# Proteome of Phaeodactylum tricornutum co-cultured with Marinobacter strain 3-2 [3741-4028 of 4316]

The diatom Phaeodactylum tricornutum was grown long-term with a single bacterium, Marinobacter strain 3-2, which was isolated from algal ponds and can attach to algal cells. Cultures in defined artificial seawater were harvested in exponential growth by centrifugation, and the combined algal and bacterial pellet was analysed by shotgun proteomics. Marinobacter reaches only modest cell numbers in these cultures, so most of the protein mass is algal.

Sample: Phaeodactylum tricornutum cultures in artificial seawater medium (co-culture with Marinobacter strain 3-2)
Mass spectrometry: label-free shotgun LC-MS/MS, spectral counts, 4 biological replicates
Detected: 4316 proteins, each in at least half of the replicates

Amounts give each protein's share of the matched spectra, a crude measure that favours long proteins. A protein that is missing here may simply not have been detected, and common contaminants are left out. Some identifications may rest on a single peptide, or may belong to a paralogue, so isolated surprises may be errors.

3741. Phatr3_J47730.p1 – Predicted protein {ECO:0000313 — 21 ppm, seen in 3 of 4
3742. Phatr3_J47766.p1 – Predicted protein {ECO:0000313 — 21 ppm
3743. Phatr3_J46371.p1 – Predicted protein {ECO:0000313 — 21 ppm
3744. Phatr3_J32094.p1 – Predicted protein {ECO:0000313 — 21 ppm
3745. Phatr3_J32822.p1 — 21 ppm
3746. Phatr3_J48122.p1 — 21 ppm
3747. Phatr3_J32902.p1 — 21 ppm
3748. Phatr3_J43921.p1 – Predicted protein {ECO:0000313 — 21 ppm, seen in 3 of 4
3749. Phatr3_EG00096.p1 — 21 ppm
3750. GAMMA-TUB – Tubulin gamma chain {ECO:0000256 — 21 ppm
3751. Phatr3_EG01394.p1 — 21 ppm
3752. Phatr3_J44279.p1 – Predicted protein {ECO:0000313 — 21 ppm
3753. CAM2 – Calmodulin {ECO:0000313 — 21 ppm
3754. Phatr3_J38931.p1 – Predicted protein {ECO:0000313 — 21 ppm
3755. Phatr3_J9446.p1 — 21 ppm, seen in 3 of 4
3756. Phatr3_J39361.p1 – Predicted protein {ECO:0000313 — 21 ppm
3757. Phatr3_J44887.p1 – Predicted protein {ECO:0000313 — 21 ppm, seen in 3 of 4
3758. Phatr3_J44205.p1 – Predicted protein {ECO:0000313 — 21 ppm
3759. Phatr3_J35301.p1 – Predicted protein {ECO:0000313 — 21 ppm
3760. Phatr3_J45475.p1 – Predicted protein {ECO:0000313 — 21 ppm, seen in 3 of 4
3761. Phatr3_J44882.p1 – Predicted protein {ECO:0000313 — 21 ppm, seen in 3 of 4
3762. Phatr3_J47271.p1 – Predicted protein {ECO:0000313 — 21 ppm, seen in 3 of 4
3763. Phatr3_J45728.p1 – Predicted protein {ECO:0000313 — 21 ppm, seen in 3 of 4
3764. Phatr3_J33623.p1 – Predicted protein {ECO:0000313 — 21 ppm, seen in 3 of 4
3765. MK – Mevalonate kinase {ECO:0000313 — 21 ppm, seen in 3 of 4
3766. Phatr3_J49472.p1 – Predicted protein {ECO:0000313 — 21 ppm, seen in 3 of 4
3767. Phatr3_J46345.p1 – Predicted protein {ECO:0000313 — 21 ppm, seen in 3 of 4
3768. Phatr3_J48343.p1 – Predicted protein {ECO:0000313 — 21 ppm, seen in 3 of 4
3769. Phatr3_J49672.p1 – Predicted protein {ECO:0000313 — 21 ppm, seen in 3 of 4
3770. Phatr3_EG00845.p1 — 21 ppm, seen in 3 of 4
3771. Phatr3_EG02590.p1 – Predicted protein {ECO:0000313 — 21 ppm, seen in 3 of 4
3772. 2746667979 – Ga0206392_0231 DNA polymerase I [uncultured Rhodobacteriaceae sp. PT6CLA] — 21 ppm, seen in 3 of 4
3773. Phatr3_J36377.p1 — 21 ppm
3774. Phatr3_EG00704.p1 — 21 ppm
3775. Phatr3_J10722.p1 – Predicted protein {ECO:0000313 — 21 ppm
3776. Phatr3_J46516.p1 – Predicted protein {ECO:0000313 — 21 ppm, seen in 3 of 4
3777. Phatr3_J49435.p1 – Predicted protein {ECO:0000313 — 21 ppm, seen in 3 of 4
3778. Phatr3_J50048.p1 – Predicted protein {ECO:0000313 — 21 ppm, seen in 3 of 4
3779. Phatr3_J7646.p1 – Predicted protein {ECO:0000313 — 21 ppm
3780. ADY18521.1 – NADH dehydrogenase subunit 1 (mitochondrion) from Phaeodactylum tricornutum — 21 ppm, seen in 3 of 4
3781. Phatr3_J4708.p1 – Predicted protein {ECO:0000313 — 21 ppm
3782. Phatr3_J47908.p1 – Predicted protein {ECO:0000313 — 21 ppm, seen in 3 of 4
3783. Phatr3_J46172.p1 – Predicted protein {ECO:0000313 — 21 ppm
3784. 2785630785 – Ga0264245_2058 23S rRNA Um-2552 2'-O-methyltransferase — 21 ppm, seen in 3 of 4
3785. Phatr3_J49800.p1 – Histone deacetylase {ECO:0000256 — 21 ppm
3786. Phatr3_J44952.p1 – Predicted protein {ECO:0000313 — 21 ppm, seen in 3 of 4
3787. Phatr3_EG02014.p1 — 21 ppm, seen in 2 of 4
3788. Phatr3_J33512.p1 – Predicted protein {ECO:0000313 — 21 ppm, seen in 2 of 4
3789. Phatr3_J42749.p1 – Predicted protein {ECO:0000313 — 21 ppm, seen in 2 of 4
3790. Phatr3_J49718.p1 – Predicted protein {ECO:0000313 — 21 ppm, seen in 2 of 4
3791. 2785632575 – Ga0264245_3848 type IV pilus assembly protein PilM — 21 ppm, seen in 3 of 4
3792. Phatr3_J3621.p1 — 21 ppm, seen in 3 of 4
3793. Phatr3_J44851.p1 – Predicted protein {ECO:0000313 — 21 ppm, seen in 3 of 4
3794. Phatr3_J31571.p1 – Predicted protein {ECO:0000313 — 21 ppm, seen in 3 of 4
3795. Phatr3_J45791.p1 – Predicted protein {ECO:0000313 — 21 ppm, seen in 3 of 4
3796. Phatr3_J44229.p1 – Predicted protein {ECO:0000313 — 21 ppm, seen in 3 of 4
3797. Phatr3_J48157.p1 – Predicted protein {ECO:0000313 — 21 ppm, seen in 3 of 4
3798. Phatr3_J45003.p1 – Predicted protein {ECO:0000313 — 21 ppm, seen in 3 of 4
3799. Phatr3_J9007.p1 – Predicted protein {ECO:0000313 — 21 ppm, seen in 3 of 4
3800. 2785628892 – Ga0264245_0165 tyrosyl-tRNA synthetase — 21 ppm, seen in 3 of 4
3801. Phatr3_J42896.p1 – Predicted protein {ECO:0000313 — 21 ppm, seen in 3 of 4
3802. 2785630376 – Ga0264245_1649 putative intracellular protease/amidase — 21 ppm, seen in 3 of 4
3803. Phatr3_J50559.p1 – Predicted protein {ECO:0000313 — 21 ppm, seen in 3 of 4
3804. HCL1 – Hydroxymethylglutaryl-coenzyme A lyase {ECO:0000313 — 21 ppm, seen in 3 of 4
3805. Phatr3_J5396.p1 – Predicted protein {ECO:0000313 — 21 ppm, seen in 3 of 4
3806. Phatr3_J3940.p1 – Predicted protein {ECO:0000313 — 21 ppm, seen in 3 of 4
3807. Phatr3_J46063.p1 – Predicted protein {ECO:0000313 — 21 ppm, seen in 3 of 4
3808. Phatr3_J50263.p1 – Predicted protein {ECO:0000313 — 21 ppm, seen in 3 of 4
3809. Phatr3_J48773.p1 – Predicted protein {ECO:0000313 — 21 ppm, seen in 3 of 4
3810. Phatr3_J48258.p1 – Predicted protein {ECO:0000313 — 21 ppm, seen in 3 of 4
3811. AP1SIGMA – Predicted protein {ECO:0000313 — 21 ppm, seen in 3 of 4
3812. Phatr3_J12863.p1 – Predicted protein {ECO:0000313 — 21 ppm, seen in 3 of 4
3813. 2785632561 – Ga0264245_3834 serine hydroxymethyltransferase — 21 ppm, seen in 3 of 4
3814. Phatr3_J45185.p1 – Predicted protein {ECO:0000313 — 21 ppm, seen in 3 of 4
3815. 2785632016 – Ga0264245_3289 O-acetylhomoserine sulfhydrylase — 21 ppm, seen in 3 of 4
3816. Phatr3_J44172.p1 – Predicted protein {ECO:0000313 — 21 ppm, seen in 3 of 4
3817. Phatr3_J30823.p1 – Predicted protein {ECO:0000313 — 21 ppm, seen in 3 of 4
3818. SQD2 – Glycosyl transferase, group 1 {ECO:0000313 — 21 ppm, seen in 3 of 4
3819. Phatr3_J17228.p1 – Predicted protein {ECO:0000313 — 21 ppm, seen in 3 of 4
3820. 2785629267 – Ga0264245_0540 carbohydrate ABC transporter substrate-binding protein (CUT1 family) — 21 ppm, seen in 3 of 4
3821. Phatr3_EG02257.p1 – Proteasome subunit beta type {ECO:0000256 — 21 ppm, seen in 3 of 4
3822. Phatr3_draftJ1435.p1 – Predicted protein {ECO:0000313 — 21 ppm, seen in 3 of 4
3823. 2785629191 – Ga0264245_0464 ATP-dependent Clp protease ATP-binding subunit ClpA — 21 ppm, seen in 3 of 4
3824. Phatr3_J14771.p1 – Predicted protein {ECO:0000313 — 21 ppm, seen in 3 of 4
3825. Phatr3_J21147.p1 — 21 ppm, seen in 3 of 4
3826. Phatr3_J48455.p1 – Predicted protein {ECO:0000313 — 21 ppm, seen in 3 of 4
3827. Phatr3_J45992.p1 – Predicted protein {ECO:0000313 — 21 ppm, seen in 3 of 4
3828. Phatr3_EG01961.p1 — 21 ppm, seen in 3 of 4
3829. 2785631655 – Ga0264245_2928 phosphonate transport system substrate-binding protein — 21 ppm, seen in 3 of 4
3830. 2785631442 – Ga0264245_2715 3-hydroxyacyl-CoA dehydrogenase/enoyl-CoA hydratase/3-hydroxybutyryl-CoA epimerase/enoyl-CoA isomerase — 21 ppm, seen in 3 of 4
3831. UBA3 – Ubiquitin-activating enzyme E1, protein 3 {ECO:0000313 — 21 ppm, seen in 3 of 4
3832. Phatr3_J6151.p1 – Proteasome subunit beta type {ECO:0000256 — 21 ppm, seen in 3 of 4
3833. PTD5A – Delta 5 fatty acid desaturase {ECO:0000313 — 21 ppm, seen in 3 of 4
3834. Phatr3_J39165.p1 – Predicted protein {ECO:0000313 — 21 ppm, seen in 3 of 4
3835. Phatr3_J43317.p1 – Predicted protein {ECO:0000313 — 21 ppm, seen in 3 of 4
3836. Phatr3_J7678.p1 – Predicted protein {ECO:0000313 — 21 ppm, seen in 3 of 4
3837. Phatr3_J13581.p1 – DNA topoisomerase 2 {ECO:0000256 — 21 ppm, seen in 3 of 4
3838. Phatr3_J32253.p1 – Predicted protein {ECO:0000313 — 21 ppm, seen in 3 of 4
3839. Phatr3_J46891.p1 – Predicted protein {ECO:0000313 — 21 ppm, seen in 3 of 4
3840. Phatr3_J45247.p1 – Predicted protein {ECO:0000313 — 21 ppm, seen in 3 of 4
3841. Phatr3_J33045.p1 – Predicted protein {ECO:0000313 — 21 ppm, seen in 3 of 4
3842. Phatr3_J13944.p1 – Predicted protein {ECO:0000313 — 21 ppm, seen in 3 of 4
3843. Phatr3_J47232.p1 – Predicted protein {ECO:0000313 — 21 ppm, seen in 3 of 4
3844. Phatr3_J30638.p1 — 21 ppm, seen in 3 of 4
3845. Phatr3_J47881.p1 – Predicted protein {ECO:0000313 — 21 ppm, seen in 3 of 4
3846. Phatr3_draftJ1315.p1 – Predicted protein {ECO:0000313 — 21 ppm, seen in 3 of 4
3847. Phatr3_J43528.p1 — 21 ppm, seen in 3 of 4
3848. Phatr3_J50238.p1 – Predicted protein {ECO:0000313 — 21 ppm, seen in 3 of 4
3849. Phatr3_J39281.p1 – Predicted protein {ECO:0000313 — 21 ppm, seen in 3 of 4
3850. Phatr3_draftJ741.p1 – Predicted protein {ECO:0000313 — 21 ppm, seen in 3 of 4
3851. Phatr3_J31684.p1 – Predicted protein {ECO:0000313 — 21 ppm, seen in 3 of 4
3852. Phatr3_EG00322.p1 — 21 ppm, seen in 3 of 4
3853. 2785631095 – Ga0264245_2368 glycine betaine/proline transport system substrate-binding protein — 21 ppm, seen in 3 of 4
3854. 2785631955 – Ga0264245_3228 small subunit ribosomal protein S16 — 21 ppm, seen in 3 of 4
3855. Phatr3_J46688.p1 – Predicted protein {ECO:0000313 — 21 ppm, seen in 3 of 4
3856. Phatr3_J45009.p1 – Predicted protein {ECO:0000313 — 21 ppm, seen in 3 of 4
3857. Phatr3_J49187.p1 – Predicted protein {ECO:0000313 — 21 ppm, seen in 3 of 4
3858. Phatr3_J26952.p1 – Ferrochelatase {ECO:0000256 — 21 ppm, seen in 3 of 4
3859. Phatr3_J46053.p1 – Predicted protein {ECO:0000313 — 21 ppm, seen in 3 of 4
3860. Phatr3_J33631.p1 – Predicted protein {ECO:0000313 — 21 ppm, seen in 3 of 4
3861. Phatr3_J20905.p1 – Predicted protein {ECO:0000313 — 21 ppm, seen in 3 of 4
3862. Phatr3_J25974.p1 – Predicted protein {ECO:0000313 — 21 ppm, seen in 3 of 4
3863. Phatr3_J44520.p1 – Predicted protein {ECO:0000313 — 21 ppm, seen in 3 of 4
3864. Phatr3_J44296.p1 – Predicted protein {ECO:0000313 — 21 ppm, seen in 3 of 4
3865. Phatr3_J33077.p1 – Predicted protein {ECO:0000313 — 21 ppm, seen in 3 of 4
3866. Phatr3_J13700.p1 – Predicted protein {ECO:0000313 — 21 ppm, seen in 3 of 4
3867. 2746670228 – Ga0206392_2480 penicillin-binding protein 1C [uncultured Rhodobacteriaceae sp. PT6CLA] — 21 ppm, seen in 3 of 4
3868. 2746671005 – Ga0206392_3257 ATP synthase F1 subcomplex beta subunit [uncultured Rhodobacteriaceae sp. PT6CLA] — 21 ppm, seen in 3 of 4
3869. Phatr3_J15764.p1 – Predicted protein {ECO:0000313 — 21 ppm, seen in 3 of 4
3870. ADH_1 – Alcohol dehydrogenase {ECO:0000313 — 21 ppm, seen in 3 of 4
3871. 2785630406 – Ga0264245_1679 all-trans-retinol 13,14-reductase — 21 ppm, seen in 3 of 4
3872. Phatr3_J33217.p1 – Predicted protein {ECO:0000313 — 21 ppm, seen in 3 of 4
3873. Phatr3_J12303.p1 – Predicted protein {ECO:0000313 — 21 ppm, seen in 3 of 4
3874. Phatr3_J43792.p1 – Predicted protein {ECO:0000313 — 21 ppm, seen in 3 of 4
3875. Phatr3_J11916.p1 – Predicted protein {ECO:0000313 — 21 ppm, seen in 3 of 4
3876. Phatr3_J11733.p1 – Predicted protein {ECO:0000313 — 21 ppm, seen in 3 of 4
3877. Phatr3_J34584.p1 – Predicted protein {ECO:0000313 — 21 ppm, seen in 3 of 4
3878. Phatr3_EG01757.p1 — 21 ppm, seen in 3 of 4
3879. Phatr3_J42940.p1 – Predicted protein {ECO:0000313 — 21 ppm, seen in 3 of 4
3880. Phatr3_J40930.p1 – Predicted protein {ECO:0000313 — 21 ppm, seen in 3 of 4
3881. Phatr3_J38786.p1 – Predicted protein {ECO:0000313 — 21 ppm, seen in 3 of 4
3882. Phatr3_J38196.p1 – Predicted protein {ECO:0000313 — 21 ppm, seen in 3 of 4
3883. Phatr3_J36555.p1 – Predicted protein {ECO:0000313 — 21 ppm, seen in 3 of 4
3884. 2785628739 – Ga0264245_0012 peptide/nickel transport system substrate-binding protein — 21 ppm, seen in 3 of 4
3885. Phatr3_J54119.p1 – Rad7-like protein {ECO:0000313 — 21 ppm, seen in 3 of 4
3886. Phatr3_J31663.p1 – Predicted protein {ECO:0000313 — 21 ppm, seen in 3 of 4
3887. FRU2 – Frustulin 2 {ECO:0000313 — 21 ppm, seen in 3 of 4
3888. Phatr3_J48252.p1 – Predicted protein {ECO:0000313 — 21 ppm, seen in 3 of 4
3889. Phatr3_J13386.p1 – Spermine/spermidine synthase {ECO:0000313 — 21 ppm, seen in 3 of 4
3890. AP3SIGMA – Predicted protein {ECO:0000313 — 20 ppm, seen in 3 of 4
3891. Phatr3_J43179.p1 – Predicted protein {ECO:0000313 — 20 ppm, seen in 3 of 4
3892. Phatr3_J13001.p1 – Predicted protein {ECO:0000313 — 20 ppm, seen in 3 of 4
3893. Phatr3_J48801.p1 – Predicted protein {ECO:0000313 — 20 ppm, seen in 3 of 4
3894. Phatr3_J13741.p1 – Predicted protein {ECO:0000313 — 20 ppm, seen in 3 of 4
3895. Phatr3_J43434.p1 – Predicted protein {ECO:0000313 — 20 ppm, seen in 3 of 4
3896. Phatr3_J12731.p1 – Predicted protein {ECO:0000313 — 20 ppm, seen in 3 of 4
3897. Phatr3_J12779.p1 – Predicted protein {ECO:0000313 — 20 ppm, seen in 3 of 4
3898. HELICASE_7 – Predicted protein {ECO:0000313 — 20 ppm, seen in 3 of 4
3899. Phatr3_J4604.p1 – Predicted protein {ECO:0000313 — 20 ppm, seen in 3 of 4
3900. Phatr3_EG02498.p1 – Predicted protein {ECO:0000313 — 20 ppm, seen in 3 of 4
3901. Phatr3_J12810.p1 – Predicted protein {ECO:0000313 — 20 ppm, seen in 3 of 4
3902. Phatr3_J49176.p1 — 20 ppm, seen in 3 of 4
3903. Phatr3_J46618.p1 – Predicted protein {ECO:0000313 — 20 ppm, seen in 3 of 4
3904. 2746668816 – Ga0206392_1068 choline dehydrogenase-like flavoprotein [uncultured Rhodobacteriaceae sp. PT6CLA] — 20 ppm, seen in 3 of 4
3905. Phatr3_J42518.p1 – Predicted protein {ECO:0000313 — 20 ppm, seen in 3 of 4
3906. Phatr3_EG00777.p1 — 20 ppm, seen in 3 of 4
3907. Phatr3_J9576.p1 – Predicted protein {ECO:0000313 — 20 ppm, seen in 3 of 4
3908. Phatr3_EG02661.p1 – Small nuclear ribonucleoprotein F {ECO:0000256 — 20 ppm, seen in 3 of 4
3909. Phatr3_J28684.p1 — 20 ppm, seen in 3 of 4
3910. Phatr3_J45706.p1 – Predicted protein {ECO:0000313 — 20 ppm, seen in 3 of 4
3911. Phatr3_J46446.p1 – Predicted protein {ECO:0000313 — 20 ppm, seen in 3 of 4
3912. Phatr3_J47250.p1 – Phosphatidate cytidylyltransferase {ECO:0000256 — 20 ppm, seen in 3 of 4
3913. Phatr3_EG02294.p1 – Predicted protein {ECO:0000313 — 20 ppm, seen in 3 of 4
3914. Phatr3_J45104.p1 – Predicted protein {ECO:0000313 — 20 ppm, seen in 3 of 4
3915. Phatr3_EG00188.p1 — 20 ppm, seen in 3 of 4
3916. Phatr3_J40148.p1 – Predicted protein {ECO:0000313 — 20 ppm, seen in 3 of 4
3917. 2785628814 – Ga0264245_0087 tRNA (guanine-N(7)-)-methyltransferase — 20 ppm, seen in 3 of 4
3918. VDL1 – Precursor of protein violaxanthin deepoxidase-like protein {ECO:0000313 — 20 ppm, seen in 3 of 4
3919. Phatr3_J43267.p1 – Predicted protein {ECO:0000313 — 20 ppm, seen in 3 of 4
3920. Phatr3_J46968.p1 – Predicted protein {ECO:0000313 — 20 ppm, seen in 3 of 4
3921. Phatr3_J47420.p1 — 20 ppm, seen in 3 of 4
3922. Phatr3_J46571.p1 — 20 ppm, seen in 3 of 4
3923. Phatr3_J44816.p1 – Predicted protein {ECO:0000313 — 20 ppm, seen in 3 of 4
3924. Phatr3_EG02530.p1 – Predicted protein {ECO:0000313 — 20 ppm, seen in 3 of 4
3925. 2746670466 – Ga0206392_2718 flagellar biosynthesis protein FlhA [uncultured Rhodobacteriaceae sp. PT6CLA] — 20 ppm, seen in 3 of 4
3926. Phatr3_J34060.p1 – Predicted protein {ECO:0000313 — 20 ppm, seen in 3 of 4
3927. Phatr3_J12378.p1 – Predicted protein {ECO:0000313 — 20 ppm, seen in 3 of 4
3928. Phatr3_J21388.p1 – Predicted protein {ECO:0000313 — 20 ppm, seen in 3 of 4
3929. Phatr3_J43941.p1 – Predicted protein {ECO:0000313 — 20 ppm, seen in 3 of 4
3930. Phatr3_J16599.p1 – Nicotinate-nucleotide pyrophosphorylase — 20 ppm, seen in 3 of 4
3931. Phatr3_J16283.p1 — 20 ppm, seen in 3 of 4
3932. Phatr3_J47701.p1 — 20 ppm, seen in 3 of 4
3933. Phatr3_EG01060.p1 — 20 ppm, seen in 3 of 4
3934. Phatr3_J32823.p1 – Predicted protein {ECO:0000313 — 20 ppm, seen in 3 of 4
3935. Phatr3_J28568.p1 — 20 ppm, seen in 3 of 4
3936. Phatr3_J7164.p1 – Predicted protein {ECO:0000313 — 20 ppm, seen in 3 of 4
3937. Phatr3_J14945.p1 – Predicted protein {ECO:0000313 — 20 ppm, seen in 3 of 4
3938. Phatr3_J10524.p1 – Predicted protein {ECO:0000313 — 20 ppm, seen in 3 of 4
3939. Phatr3_J11116.p1 – Predicted protein {ECO:0000313 — 20 ppm, seen in 3 of 4
3940. Phatr3_J26375.p1 – Predicted protein {ECO:0000313 — 20 ppm, seen in 3 of 4
3941. Phatr3_J8828.p1 – Predicted protein {ECO:0000313 — 20 ppm, seen in 3 of 4
3942. 2785631632 – Ga0264245_2905 acyl carrier protein phosphodiesterase — 20 ppm, seen in 3 of 4
3943. Phatr3_J14712.p1 – Predicted protein {ECO:0000313 — 20 ppm, seen in 3 of 4
3944. Phatr3_J34391.p1 – Predicted protein {ECO:0000313 — 20 ppm, seen in 3 of 4
3945. Phatr3_J48248.p1 – Predicted protein {ECO:0000313 — 20 ppm, seen in 2 of 4
3946. Phatr3_J51422.p1 – 1-aminocyclopropane-1-carboxylate synthase {ECO:0000313 — 20 ppm, seen in 2 of 4
3947. Phatr3_J47536.p1 – Predicted protein {ECO:0000313 — 20 ppm, seen in 2 of 4
3948. 2785629165 – Ga0264245_0438 putative cold-shock DNA-binding protein — 20 ppm, seen in 2 of 4
3949. 2785629615 – Ga0264245_0888 protease FtsH subunit HflC — 20 ppm, seen in 2 of 4
3950. Phatr3_J50224.p1 – Predicted protein {ECO:0000313 — 20 ppm, seen in 2 of 4
3951. 2785631245 – Ga0264245_2518 spore coat protein CotH — 20 ppm, seen in 2 of 4
3952. Phatr3_J23865.p1 – Predicted protein {ECO:0000313 — 20 ppm, seen in 2 of 4
3953. FSA – Aldolase fructose-6-phosphate-aldolase {ECO:0000313 — 20 ppm, seen in 2 of 4
3954. Phatr3_J25739.p1 – Predicted protein {ECO:0000313 — 20 ppm, seen in 2 of 4
3955. Phatr3_J27956.p1 – Predicted protein {ECO:0000313 — 14 ppm, seen in 2 of 4
3956. Phatr3_J42934.p1 – Arylsulfatase {ECO:0000313 — 14 ppm, seen in 2 of 4
3957. Phatr3_J10799.p1 – Malonyl-coa decarboxylase {ECO:0000313 — 14 ppm, seen in 2 of 4
3958. Phatr3_J49387.p1 – Predicted protein {ECO:0000313 — 14 ppm, seen in 2 of 4
3959. 2785632674 – Ga0264245_3947 SSU ribosomal protein S7P — 14 ppm, seen in 2 of 4
3960. 2785631681 – Ga0264245_2954 electron transfer flavoprotein alpha subunit apoprotein — 14 ppm, seen in 2 of 4
3961. 2785628765 – Ga0264245_0038 thioredoxin — 14 ppm, seen in 2 of 4
3962. Phatr3_EG02344.p1 – Predicted protein {ECO:0000313 — 14 ppm, seen in 2 of 4
3963. Phatr3_J47762.p1 – Predicted protein {ECO:0000313 — 14 ppm, seen in 2 of 4
3964. 2746670035 – Ga0206392_2287 myo-inositol-1(or 4)-monophosphatase [uncultured Rhodobacteriaceae sp. PT6CLA] — 14 ppm, seen in 2 of 4
3965. PK4A – Pyruvate kinase {ECO:0000256 — 14 ppm, seen in 2 of 4
3966. 2746669853 – Ga0206392_2105 DNA polymerase-3 subunit gamma/tau [uncultured Rhodobacteriaceae sp. PT6CLA] — 14 ppm, seen in 2 of 4
3967. CK2_2 – Predicted protein {ECO:0000313 — 14 ppm, seen in 2 of 4
3968. 2785630113 – Ga0264245_1386 3-oxoacyl-[acyl-carrier-protein] synthase I — 14 ppm, seen in 2 of 4
3969. Phatr3_J45141.p1 – Oxidoreductase {ECO:0000313 — 14 ppm, seen in 2 of 4
3970. Phatr3_J40136.p1 — 14 ppm, seen in 2 of 4
3971. Phatr3_EG01920.p1 — 14 ppm, seen in 2 of 4
3972. Phatr3_J21982.p1 — 14 ppm, seen in 2 of 4
3973. SDER1-2 – Predicted protein {ECO:0000313 — 14 ppm, seen in 2 of 4
3974. 2785629162 – Ga0264245_0435 IMP dehydrogenase — 14 ppm, seen in 2 of 4
3975. Phatr3_J43750.p1 – Predicted protein {ECO:0000313 — 14 ppm, seen in 2 of 4
3976. 2785632387 – Ga0264245_3660 translation elongation factor Ts (EF-Ts) — 14 ppm, seen in 2 of 4
3977. Phatr3_EG02300.p1 – Predicted protein {ECO:0000313 — 14 ppm, seen in 2 of 4
3978. 2785632653 – Ga0264245_3926 SSU ribosomal protein S5P — 14 ppm, seen in 2 of 4
3979. Phatr3_J34991.p1 – Predicted protein {ECO:0000313 — 14 ppm, seen in 2 of 4
3980. 2785632523 – Ga0264245_3796 ATP-dependent Clp protease ATP-binding subunit ClpB — 14 ppm, seen in 2 of 4
3981. Phatr3_J48496.p1 – Predicted protein {ECO:0000313 — 14 ppm, seen in 2 of 4
3982. Phatr3_J43489.p1 – Predicted protein {ECO:0000313 — 14 ppm, seen in 2 of 4
3983. Phatr3_EG00759.p1 — 14 ppm, seen in 2 of 4
3984. Phatr3_J44809.p1 – Predicted protein {ECO:0000313 — 14 ppm, seen in 2 of 4
3985. Phatr3_EG00572.p1 — 14 ppm, seen in 2 of 4
3986. Phatr3_J49962.p1 – Predicted protein {ECO:0000313 — 14 ppm, seen in 2 of 4
3987. 2785632677 – Ga0264245_3950 DNA-directed RNA polymerase subunit beta — 14 ppm, seen in 2 of 4
3988. Phatr3_J31763.p1 – Predicted protein {ECO:0000313 — 14 ppm, seen in 2 of 4
3989. Phatr3_J43171.p1 – Predicted protein {ECO:0000313 — 14 ppm, seen in 2 of 4
3990. Phatr3_J14477.p1 – Predicted protein {ECO:0000313 — 14 ppm, seen in 2 of 4
3991. Phatr3_J35647.p1 – Predicted protein {ECO:0000313 — 14 ppm, seen in 2 of 4
3992. CDKC1 – Predicted protein {ECO:0000313 — 14 ppm, seen in 2 of 4
3993. 2785632434 – Ga0264245_3707 translation initiation factor 3 (bIF-3) — 14 ppm, seen in 2 of 4
3994. Phatr3_J43744.p1 – Predicted protein {ECO:0000313 — 14 ppm, seen in 2 of 4
3995. 2785628729 – Ga0264245_0002 type I restriction enzyme R subunit — 14 ppm, seen in 2 of 4
3996. Phatr3_J34639.p1 – Predicted protein {ECO:0000313 — 14 ppm, seen in 2 of 4
3997. Phatr3_J45524.p1 – Predicted protein {ECO:0000313 — 14 ppm, seen in 2 of 4
3998. Phatr3_J38623.p1 – Predicted protein {ECO:0000313 — 14 ppm, seen in 2 of 4
3999. Phatr3_J42824.p1 – Predicted protein {ECO:0000313 — 14 ppm, seen in 2 of 4
4000. Phatr3_J42658.p1 – Predicted protein {ECO:0000313 — 14 ppm, seen in 2 of 4
4001. Phatr3_J43401.p1 – Predicted protein {ECO:0000313 — 14 ppm, seen in 2 of 4
4002. 2785631757 – Ga0264245_3030 aspartate-semialdehyde dehydrogenase — 14 ppm, seen in 2 of 4
4003. Phatr3_EG01584.p1 — 14 ppm, seen in 2 of 4
4004. Phatr3_J42755.p1 – Predicted protein {ECO:0000313 — 14 ppm, seen in 2 of 4
4005. Phatr3_J7342.p1 – Predicted protein {ECO:0000313 — 14 ppm, seen in 2 of 4
4006. Phatr3_J11710.p1 – Predicted protein {ECO:0000313 — 14 ppm, seen in 2 of 4
4007. Phatr3_J11990.p1 – Predicted protein {ECO:0000313 — 14 ppm, seen in 2 of 4
4008. 2785631690 – Ga0264245_2963 sigma-B regulation protein RsbU (phosphoserine phosphatase) — 14 ppm, seen in 2 of 4
4009. Phatr3_J35749.p1 – Predicted protein {ECO:0000313 — 14 ppm, seen in 2 of 4
4010. Phatr3_J44439.p1 – Predicted protein {ECO:0000313 — 14 ppm, seen in 2 of 4
4011. Phatr3_J17909.p1 — 14 ppm, seen in 2 of 4
4012. Phatr3_J6437.p1 – Predicted protein {ECO:0000313 — 14 ppm, seen in 2 of 4
4013. Phatr3_J35669.p1 – Predicted protein {ECO:0000313 — 14 ppm, seen in 2 of 4
4014. Phatr3_J14767.p1 – Predicted protein {ECO:0000313 — 14 ppm, seen in 2 of 4
4015. Phatr3_J50052.p1 – Predicted protein {ECO:0000313 — 14 ppm, seen in 2 of 4
4016. 2785630159 – Ga0264245_1432 uncharacterized protein GlcG (DUF336 family) — 14 ppm, seen in 2 of 4
4017. Phatr3_J43777.p1 – Predicted protein {ECO:0000313 — 14 ppm, seen in 2 of 4
4018. 2785630979 – Ga0264245_2252 OOP family OmpA-OmpF porin — 14 ppm, seen in 2 of 4
4019. 2785631652 – Ga0264245_2925 predicted flap endonuclease-1-like 5' DNA nuclease — 14 ppm, seen in 2 of 4
4020. Phatr3_J33110.p1 – Predicted protein {ECO:0000313 — 14 ppm, seen in 2 of 4
4021. Phatr3_J37404.p1 – Gag-pol polyprotein {ECO:0000313 — 14 ppm, seen in 2 of 4
4022. Phatr3_J44011.p1 – Predicted protein {ECO:0000313 — 14 ppm, seen in 2 of 4
4023. Phatr3_J42636.p1 – Predicted protein {ECO:0000313 — 14 ppm, seen in 2 of 4
4024. SKP4 – Sensor kinase protein 4 {ECO:0000313 — 14 ppm, seen in 2 of 4
4025. Phatr3_J45703.p1 — 14 ppm, seen in 2 of 4
4026. Phatr3_J44690.p1 – Predicted protein {ECO:0000313 — 14 ppm, seen in 2 of 4
4027. Phatr3_J48547.p1 – Predicted protein {ECO:0000313 — 14 ppm, seen in 2 of 4
4028. Phatr3_J43996.p1 – Predicted protein {ECO:0000313 — 14 ppm, seen in 2 of 4